== Sphingolipid changes in human A549 lung cancer cells treated with 2 µM fumonisin B1 ==

Human A549 lung cancer cells were treated for 24 h with 2 µM fumonisin B1 or vehicle (0.1% DMSO), in medium with 20% fetal bovine serum and 13C-labelled serine and glycine. Fumonisin B1 inhibits the ceramide synthases, which N-acylate sphingoid bases to form dihydroceramides and ceramides. It is usually described as a general ceramide synthase inhibitor, but the study reports that it is selective among the synthase isozymes. Sphingolipids were measured by reversed-phase LC-MS.

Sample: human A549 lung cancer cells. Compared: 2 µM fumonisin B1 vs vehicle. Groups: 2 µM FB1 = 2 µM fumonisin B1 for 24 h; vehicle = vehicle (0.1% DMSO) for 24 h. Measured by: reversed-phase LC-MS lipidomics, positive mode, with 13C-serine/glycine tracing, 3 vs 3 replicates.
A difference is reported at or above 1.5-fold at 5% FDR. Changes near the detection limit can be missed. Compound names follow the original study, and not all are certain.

Of 25 compounds compared, none was higher and 2 lower in “2 µM FB1” than in “vehicle”.

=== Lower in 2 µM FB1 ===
- Cer 18:0;O2/16:0 [1.9×]
- Cer 18:1;O2/16:0 [1.7×]

Both species that pass the test as decreased carry a C16 acyl chain: the dihydroceramide Cer 18:0;O2/16:0 and the ceramide Cer 18:1;O2/16:0. C16 ceramides are made mainly by ceramide synthases 5 and 6.